**N-acetyltransferase family 8 member 2 (Nat8f2), Mus musculus**

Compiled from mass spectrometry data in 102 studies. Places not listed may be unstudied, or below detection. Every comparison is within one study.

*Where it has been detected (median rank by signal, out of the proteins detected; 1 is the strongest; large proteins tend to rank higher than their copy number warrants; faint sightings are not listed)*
• hepatocytes  no. 720 of 3900 (5 studies, 310 to 1900)
• liver  no. 800 of 4800 (85 studies, middle half 530 to 1200)
• primary hepatocytes  no. 920 of 4900 (2 studies, 620 to 1200)
• liver sinusoidal endothelial cells  no. 3200 of 6500 (1 study)
• kidney tubules  no. 3600 of 6600 (1 study)
• liver-recruited macrophages  no. 3000 of 4600 (1 study)
• brain  no. 5000 of 11000 (1 study)
• subcutaneous adipose tissue  no. 4800 of 8700 (1 study)
• kidney  no. 4400 of 6700 (2 studies, 3900 to 4900)
• lung  no. 4900 of 7900 (1 study)
• visceral adipose tissue  no. 5800 of 8700 (1 study)

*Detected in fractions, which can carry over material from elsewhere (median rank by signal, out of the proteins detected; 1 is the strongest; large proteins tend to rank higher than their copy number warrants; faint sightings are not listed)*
• liver, mitochondria  no. 440 of 2400 (3 studies, 130 to 470)
• liver, nuclear extract  no. 870 of 6500 (1 study)
• liver, membranes  no. 670 of 3500 (1 study)
• liver, cytoplasm  no. 940 of 6600 (1 study)
• liver, nucleus  no. 650 of 2800 (1 study)
• kidney, nuclear extract  no. 1700 of 7200 (1 study)

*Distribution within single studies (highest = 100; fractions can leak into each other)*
• liver 100, brain 9, kidney 7
• liver 100, brain 14, kidney 11
• liver 100, kidney 10

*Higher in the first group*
• ischemia-reperfusion injury vs sham, both on methionine-deprived diet, in kidney of male mice: 1.7× (n=3)
• liver-specific Uox knockout vs control, in kidney of mice with hepatocyte-specific Uox deletion and control mice: 2× (n=6)
• NPLC0393 vs no NPLC0393, both with CCl4, in liver of male C57BL/6 mice: 2.4× (n=3)
• 4 weeks vs 1 week of age, in liver of C57BL/6J mice: 7.4× (n=10)
• lanifibranor (30 mg/kg, 21 days) vs vehicle, in liver of female Lal-/- (lysosomal acid lipase-deficient) mice: 2.2× (n=4)
• p62 S351A knock-in vs p62 wild type, both with hepatocyte Atg7 knockout, in cytoplasmic fraction of livers from 3-month-old C57BL/6 mice: 2.2×
• p62 T352A knock-in vs p62 wild type, both with hepatocyte Atg7 knockout, in cytoplasmic fraction of livers from 3-month-old C57BL/6 mice: 3.6×

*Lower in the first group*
• DEN-induced tumor vs saline-treated liver, in mitochondria isolated from liver of adult C3H/HeJ mice: 6.2× (n=8)
• DEN-induced tumor vs nontumor tissue of DEN-treated mice, in mitochondria isolated from liver of adult C3H/HeJ mice: 4.5× (n=9)
• Apc/Smad4 intestinal cancer cachexia vs wild-type littermates, females, in liver of C57BL/6N-background mice: 1.7× (n=2)
• CCl4 vs olive oil control, in liver of male C57BL/6 mice: 1.9× (n=3)
• high-fat diet vs regular chow diet, 3 months, in liver of Ldlr-deficient mice: 1.7× (n=6)
• liver-specific Lonp1 knockout vs wild type, in liver of mice: 4.6× (n=3)
• hepatocyte-specific Atg7 knockout vs control, in cytoplasmic fraction of livers from 3-month-old C57BL/6 mice: 2.7×
• high-fat diet vs normal chow diet, in liver of mice: 2.1× (n=8)

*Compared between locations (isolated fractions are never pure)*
• kidney vs liver, ZT4, in Mus musculus nuclear extract: 2.1× lower (n=3)
• kidney vs liver, ZT7, in Mus musculus nuclear extract: 2.6× lower (n=3)
• liver vs brain, in Mus musculus: 11× higher (n=2)
• liver vs brain, in Mus musculus: 6.9× higher (n=2)
• lung vs liver, in Mus musculus membranes: quantified only in Liver untreated (n=3)
• lung vs liver, ZT7, in Mus musculus nuclear extract: quantified only in Liver ZT7 (n=3)
• lung vs liver, ZT10, in Mus musculus nuclear extract: quantified only in Liver ZT10 (n=3)